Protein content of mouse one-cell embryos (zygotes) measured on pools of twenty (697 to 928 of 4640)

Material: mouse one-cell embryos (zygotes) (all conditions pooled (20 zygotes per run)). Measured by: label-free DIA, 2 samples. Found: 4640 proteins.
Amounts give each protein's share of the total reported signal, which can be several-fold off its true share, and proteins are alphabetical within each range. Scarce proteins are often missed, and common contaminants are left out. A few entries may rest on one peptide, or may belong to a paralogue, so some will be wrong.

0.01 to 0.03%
gene name	protein name
Aaas	Aladin
Aars1	Alanine--tRNA ligase, cytoplasmic
Abcb6	ATP-binding cassette sub-family B member 6
Abcf1	ATP-binding cassette sub-family F member 1
Abcf3	ATP-binding cassette sub-family F member 3
Abhd12	Lysophosphatidylserine lipase ABHD12
Acot8	Acyl-coenzyme A thioesterase 8
Aldh16a1	Aldehyde dehydrogenase family 16 member A1
Aldh1b1	Aldehyde dehydrogenase X, mitochondrial
Ankrd17	Ankyrin repeat domain-containing protein 17
Ap1g1	AP-1 complex subunit gamma-1
Ap2s1	AP-2 complex subunit sigma
Arhgap12	Rho GTPase-activating protein 12
Arih1	E3 ubiquitin-protein ligase ARIH1
Armc10	Armadillo repeat-containing protein 10
Arpc3	Actin-related protein 2/3 complex subunit 3
Asz1	Ankyrin repeat, SAM and basic leucine zipper domain-containing protein 1
Atad1	Outer mitochondrial transmembrane helix translocase
Atg5	Autophagy protein 5
Atl2	Atlastin-2
Atp1a2	Sodium/potassium-transporting ATPase subunit alpha-2
Atp5po	ATP synthase peripheral stalk subunit OSCP, mitochondrial
Atp6ap2	Renin receptor
Atp6v1h	V-type proton ATPase subunit H
Atxn2l	Ataxin-2-like protein
Baiap2l1	BAR/IMD domain-containing adapter protein 2-like 1
Bcl2l10	Bcl-2-like protein 10
Bub3	Mitotic checkpoint protein BUB3
Camk2g	Calcium/calmodulin-dependent protein kinase type II subunit gamma
Cand2	Cullin-associated NEDD8-dissociated protein 2
Cap1	Adenylyl cyclase-associated protein 1
Cept1	Choline/ethanolaminephosphotransferase 1
Chchd6	MICOS complex subunit Mic25
Ciao1	Probable cytosolic iron-sulfur protein assembly protein CIAO1
Clic4	Chloride intracellular channel protein 4
Cnot1	CCR4-NOT transcription complex subunit 1
Cnot3	CCR4-NOT transcription complex subunit 3
Cope	Coatomer subunit epsilon
Cox5b	Cytochrome c oxidase subunit 5B, mitochondrial
Csad	Cysteine sulfinic acid decarboxylase
Csnk1a1	Casein kinase I isoform alpha
Ctbp2	C-terminal-binding protein 2
Ctnna1	Catenin alpha-1
Ctnnb1	Catenin beta-1
Ctps2	CTP synthase 2
Ctsd	Cathepsin D
Cul5	Cullin-5
Dcp1a	mRNA-decapping enzyme 1A
Depdc7	DEP domain-containing protein 7
Dnaaf5	Dynein axonemal assembly factor 5
Dnaja3	DnaJ homolog subfamily A member 3, mitochondrial
Dop1b	Protein DOP1B
Dync1li1	Cytoplasmic dynein 1 light intermediate chain 1
Echdc3	Enoyl-CoA hydratase domain-containing protein 3, mitochondrial
Eef1b	Elongation factor 1-beta
Eif2b5	Translation initiation factor eIF2B subunit epsilon
Eif2s3x	Eukaryotic translation initiation factor 2 subunit 3, X-linked
Eif3a	Eukaryotic translation initiation factor 3 subunit A
Eif3c	Eukaryotic translation initiation factor 3 subunit C
Eif3e	Eukaryotic translation initiation factor 3 subunit E
Eif3l	Eukaryotic translation initiation factor 3 subunit L
Eif4b	Eukaryotic translation initiation factor 4B
Eif4e	Eukaryotic translation initiation factor 4E
Eif4g2	Eukaryotic translation initiation factor 4 gamma 2
Ern1	Serine/threonine-protein kinase/endoribonuclease IRE1
Exoc1	Exocyst complex component 1
Farsb	Phenylalanine--tRNA ligase beta subunit
Fhip1a	FHF complex subunit HOOK-interacting protein 1A
Fkbp2	Peptidyl-prolyl cis-trans isomerase FKBP2
Fpgs	Folylpolyglutamate synthase, mitochondrial
Gfm1	Elongation factor G, mitochondrial
Gfpt1	Glutamine--fructose-6-phosphate aminotransferase [isomerizing] 1
Gnpda1	Glucosamine-6-phosphate deaminase 1
Gorasp2	Golgi reassembly-stacking protein 2
Gspt2	Eukaryotic peptide chain release factor GTP-binding subunit ERF3B
Gstt2	Glutathione S-transferase theta-2
Guf1	Translation factor Guf1, mitochondrial
Hdlbp	Vigilin
Hectd1	E3 ubiquitin-protein ligase HECTD1
Hibadh	3-hydroxyisobutyrate dehydrogenase, mitochondrial
Hm13	Signal peptide peptidase
Hmgb2	High mobility group protein B2
Hmgcs1	Hydroxymethylglutaryl-CoA synthase, cytoplasmic
Hnrnpu	Heterogeneous nuclear ribonucleoprotein U
Hook1	Protein Hook homolog 1
Hspa2	Heat shock-related 70 kDa protein 2
Htra2	Serine protease HTRA2, mitochondrial
Iars2	Isoleucine--tRNA ligase, mitochondrial
Ide	Insulin-degrading enzyme
Ifit1	Antiviral innate immune response effector IFIT1
Iqgap1	Ras GTPase-activating-like protein IQGAP1
Iqgap2	Ras GTPase-activating-like protein IQGAP2
Itsn1	Intersectin-1
Ivd	Isovaleryl-CoA dehydrogenase, mitochondrial
Jup	Junction plakoglobin
Kif2a	Kinesin-like protein KIF2A
Kit	Mast/stem cell growth factor receptor Kit
Lamp1	Lysosome-associated membrane glycoprotein 1
Lars1	Leucine--tRNA ligase, cytoplasmic
Ldhd	Probable D-lactate dehydrogenase, mitochondrial
Lmnb1	Lamin-B1
Lsm14a	Protein LSM14 homolog A
Lsm6	U6 snRNA-associated Sm-like protein LSm6
Man2c1	Alpha-mannosidase 2C1
Map2k1	Dual specificity mitogen-activated protein kinase kinase 1
Map2k4	Dual specificity mitogen-activated protein kinase kinase 4
Mapk3	Mitogen-activated protein kinase 3
Mapre2	Microtubule-associated protein RP/EB family member 2
Mark2	Serine/threonine-protein kinase MARK2
Mcm2	DNA replication licensing factor MCM2
Mcm3	DNA replication licensing factor MCM3
Mcm6	DNA replication licensing factor MCM6
Mcm7	DNA replication licensing factor MCM7
Mdm4	Protein Mdm4
Me1	NADP-dependent malic enzyme
Mecr	Enoyl-[acyl-carrier-protein] reductase, mitochondrial
Mfn1	Mitofusin-1
Msn	Moesin
mt-Co3	Cytochrome c oxidase subunit 3
Mtco1	Cytochrome c oxidase subunit 1
Mtmr9	Myotubularin-related protein 9
Myo9b	Unconventional myosin-IXb
Nadk2	NAD kinase 2, mitochondrial
Napa	Alpha-soluble NSF attachment protein
Nceh1	Neutral cholesterol ester hydrolase 1
Ncln	BOS complex subunit NCLN
Ndufb11	NADH dehydrogenase [ubiquinone] 1 beta subcomplex subunit 11, mitochondrial
Ndufs2	NADH dehydrogenase [ubiquinone] iron-sulfur protein 2, mitochondrial
Ndufv1	NADH dehydrogenase [ubiquinone] flavoprotein 1, mitochondrial
Ngly1	Peptide-N(4)-(N-acetyl-beta-glucosaminyl)asparagine amidase
Nipsnap1	Protein NipSnap homolog 1
Nopchap1	NOP protein chaperone 1
Oat	Ornithine aminotransferase, mitochondrial
Osbp	Oxysterol-binding protein 1
Oxct1	Succinyl-CoA:3-ketoacid coenzyme A transferase 1, mitochondrial
Oxsr1	Serine/threonine-protein kinase OSR1
Paics	Bifunctional phosphoribosylaminoimidazole carboxylase/phosphoribosylaminoimidazole succinocarboxamide synthetase
Pccb	Propionyl-CoA carboxylase beta chain, mitochondrial
Pde3a	cGMP-inhibited 3',5'-cyclic phosphodiesterase 3A
Pdhx	Pyruvate dehydrogenase protein X component, mitochondrial
Pdpk1	3-phosphoinositide-dependent protein kinase 1
Pex13	Peroxisomal membrane protein PEX13
Pex14	Peroxisomal membrane protein PEX14
Pfdn1	Prefoldin subunit 1
Pgd	6-phosphogluconate dehydrogenase, decarboxylating
Pgm1	Phosphoglucomutase-1
Pgp	Glycerol-3-phosphate phosphatase
Pisd	Phosphatidylserine decarboxylase proenzyme, mitochondrial
Polr2d	DNA-directed RNA polymerase II subunit RPB4
Ppm1b	Protein phosphatase 1B
Ppox	Protoporphyrinogen oxidase
Prkaa1	5'-AMP-activated protein kinase catalytic subunit alpha-1
Prkcd	Protein kinase C delta type
Psma4	Proteasome subunit alpha type-4
Psma7	Proteasome subunit alpha type-7
Psmb5	Proteasome subunit beta type-5
Psmd13	26S proteasome non-ATPase regulatory subunit 13
Psmd14	26S proteasome non-ATPase regulatory subunit 14
Psmd3	26S proteasome non-ATPase regulatory subunit 3
Psmd9	26S proteasome non-ATPase regulatory subunit 9
Puf60	Poly(U)-binding-splicing factor PUF60
Rab1b	Ras-related protein Rab-1B
Rab4b	Ras-related protein Rab-4B
Rab5b	Ras-related protein Rab-5B
Rabggta	Geranylgeranyl transferase type-2 subunit alpha
Racgap1	Rac GTPase-activating protein 1
Rala	Ras-related protein Ral-A
Relch	RAB11-binding protein RELCH
Rhot2	Mitochondrial Rho GTPase 2
Rnf181	E3 ubiquitin-protein ligase RNF181
Rpl12	Large ribosomal subunit protein uL11
Rpl17	Large ribosomal subunit protein uL22
Rpl29	Large ribosomal subunit protein eL29
Rpl31	Large ribosomal subunit protein eL31
Rpl34	Large ribosomal subunit protein eL34
Rps27l	Small ribosomal subunit protein eS27-like
Rras2	Ras-related protein R-Ras2
Rrm2	Ribonucleoside-diphosphate reductase subunit M2
RtcA	RNA 3'-terminal phosphate cyclase
Rtcb	RNA-splicing ligase RtcB homolog
Samhd1	Deoxynucleoside triphosphate triphosphohydrolase SAMHD1
Sar1a	Small COPII coat GTPase SAR1A
Sbds	Ribosome maturation protein SBDS
Sec31a	Protein transport protein Sec31A
Sel1l	Protein sel-1 homolog 1
Shcbp1	SHC SH2 domain-binding protein 1
Sil1	Nucleotide exchange factor SIL1
Slc25a35	Solute carrier family 25 member 35
Slc3a2	Amino acid transporter heavy chain SLC3A2
Slc44a2	Choline transporter-like protein 2
Slc7a6os	Probable RNA polymerase II nuclear localization protein SLC7A6OS
Snd1	Staphylococcal nuclease domain-containing protein 1
Snx12	Sorting nexin-12
Snx9	Sorting nexin-9
Spag1	Sperm-associated antigen 1
Spry4	Protein sprouty homolog 4
Srsf4	Serine/arginine-rich splicing factor 4
Srsf7	Serine/arginine-rich splicing factor 7
Stard13	StAR-related lipid transfer protein 13
Stard3nl	STARD3 N-terminal-like protein
Stx17	Syntaxin-17
Sucla2	Succinate--CoA ligase [ADP-forming] subunit beta, mitochondrial
Syncrip	Heterogeneous nuclear ribonucleoprotein Q
Syne2	Nesprin-2
Synj1	Synaptojanin-1
Sypl1	Synaptophysin-like protein 1
Tacc2	Transforming acidic coiled-coil-containing protein 2
Tardbp	TAR DNA-binding protein 43
Tars1	Threonine--tRNA ligase 1, cytoplasmic
Tbc1d1	TBC1 domain family member 1
Tigar	Fructose-2,6-bisphosphatase TIGAR
Tiparp	Protein mono-ADP-ribosyltransferase TIPARP
Tnpo1	Transportin-1
Trafd1	TRAF-type zinc finger domain-containing protein 1
Tubb3	Tubulin beta-3 chain
Tusc3	Dolichyl-diphosphooligosaccharide--protein glycosyltransferase subunit TUSC3
Ube2h	Ubiquitin-conjugating enzyme E2 H
Ube2m	NEDD8-conjugating enzyme Ubc12
Ube2q2	Ubiquitin-conjugating enzyme E2 Q2
Ube2s	Ubiquitin-conjugating enzyme E2 S
Ube2z	Ubiquitin-conjugating enzyme E2 Z
Uggt1	UDP-glucose:glycoprotein glucosyltransferase 1
Usp14	Ubiquitin carboxyl-terminal hydrolase 14
Usp28	Ubiquitin carboxyl-terminal hydrolase 28
Vbp1	Prefoldin subunit 3
Vma21	Vacuolar ATPase assembly integral membrane protein Vma21
Vps29	Vacuolar protein sorting-associated protein 29
Vps4b	Vacuolar protein sorting-associated protein 4B
Vta1	Vacuolar protein sorting-associated protein VTA1 homolog
Washc4	WASH complex subunit 4
Wnk2	Serine/threonine-protein kinase WNK2
Xrcc5	X-ray repair cross-complementing protein 5